## RPL6 (60S ribosomal protein L6), Canis lupus [F1Q424]

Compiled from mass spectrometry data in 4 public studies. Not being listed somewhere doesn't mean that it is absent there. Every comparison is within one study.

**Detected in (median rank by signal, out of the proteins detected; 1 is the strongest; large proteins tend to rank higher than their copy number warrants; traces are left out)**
• SI-6 cells (Canis lupus familiaris with Influenza A virus)  no. 210 of 1300 (1 study)
• MDCK cells (Canis lupus familiaris with Influenza A virus)  no. 210 of 1300 (1 study)
• mammary tumor  no. 1000 of 2000 (1 study)

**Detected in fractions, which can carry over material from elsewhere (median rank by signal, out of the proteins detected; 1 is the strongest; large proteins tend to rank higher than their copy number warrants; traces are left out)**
• dog uterine stromal cells, extracellular vesicles  no. 34 of 2200 (1 study)
• duodenum, mucus  no. 340 of 3300 (1 study)
• jejunum, mucus  no. 350 of 3500 (1 study)
• cecum, mucus  no. 350 of 2700 (1 study)
• ileum, mucus  no. 420 of 3100 (1 study)
• distal colon, mucus  no. 650 of 3600 (1 study)
• proximal colon, mucus  no. 620 of 3200 (1 study)